Title: PA0506 – Probable acyl-CoA dehydrogenase in Pseudomonas aeruginosa

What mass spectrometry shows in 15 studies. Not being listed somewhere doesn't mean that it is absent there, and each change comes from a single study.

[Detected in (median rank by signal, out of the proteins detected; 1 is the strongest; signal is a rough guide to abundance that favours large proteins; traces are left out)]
* cultured cells (Pseudomonas aeruginosa with Pseudomonas phage WCHPA-P1) [rank 250 of 3400 (1 study)]
* cultured cells (Pseudomonas aeruginosa with Pseudomonas phage phiKZ) [rank 290 of 3000 (2 studies)]
* cultured cells [rank 310 of 2800 (10 studies, middle half 220 to 430)]
* intracellular in epithelial cells (Pseudomonas aeruginosa with Homo sapiens) [rank 760 of 4200 (1 study)]

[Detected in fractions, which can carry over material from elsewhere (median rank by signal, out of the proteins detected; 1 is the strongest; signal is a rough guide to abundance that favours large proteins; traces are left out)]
* cultured cells, culture medium [rank 120 of 440 (1 study)]
* cultured cells, cell surface [rank 220 of 930 (1 study)]
* cultured cells, soluble fraction [rank 430 of 2200 (1 study)]